## DCAF7 (WD_REPEATS_REGION domain-containing protein), Gallus gallus

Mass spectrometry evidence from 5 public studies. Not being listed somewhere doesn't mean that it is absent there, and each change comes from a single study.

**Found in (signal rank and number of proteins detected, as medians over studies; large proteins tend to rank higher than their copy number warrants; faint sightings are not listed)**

* chondrogenic micromass culture  rank 1400 of 5900 (1 study)
* midbrain  rank 2100 of 5800 (1 study)
* bursa of Fabricius (Gallus gallus with Reticuloendotheliosis virus)  rank 2100 of 5600 (1 study)
* brain  rank 2400 of 6300 (1 study)
* DT40 cells  rank 3400 of 6100 (1 study)

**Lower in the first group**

* day 15 vs day 1 of chondrogenic culture, in chondrogenic micromass cultures from chicken embryonic limb bud chondroprogenitor cells: 2.2-fold (n=3)